Title: CL 76:11

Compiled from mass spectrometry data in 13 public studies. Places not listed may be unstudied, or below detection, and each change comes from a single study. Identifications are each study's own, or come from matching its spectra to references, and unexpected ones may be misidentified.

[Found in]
  kidney (Mus musculus)  2 studies
  retina (Mus musculus)  2 studies
  liver (Mus musculus)  2 studies
  skeletal muscle (Mus musculus)  2 studies
  heart (Mus musculus)  2 studies
  BT-549 cells (Homo sapiens)  1 study
  sciatic nerve (Mus musculus)  1 study
  blood plasma (Mus musculus)  1 study
  epididymal adipose tissue (Mus musculus)  1 study
  cerebral cortex (Mus musculus)  1 study
  colon (Rattus norvegicus)  1 study
  intestinal neoplasm (Rattus norvegicus)  1 study

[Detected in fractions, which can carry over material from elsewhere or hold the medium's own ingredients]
  gastrocnemius muscle, mitochondria (Rattus norvegicus)  1 study

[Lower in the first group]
  cerebral cortex of male C57BL/6J mice; aged (112 weeks) vs young (8 weeks): 2.8-fold (n=5)
  heart of 75-day-old mice; CHCHD10 S55L mutant vs wild type, both on control diet: 2.7-fold (n=8)
  tibialis anterior muscle of mice; mdx/mTR vs wild type: 1.9-fold (n=6)
  left supraspinatus muscle of rats; 10 days after rotator cuff tear vs before tear: 2-fold (n=5)
  left supraspinatus muscle of rats; 30 days after rotator cuff tear vs before tear: 2.2-fold (n=5)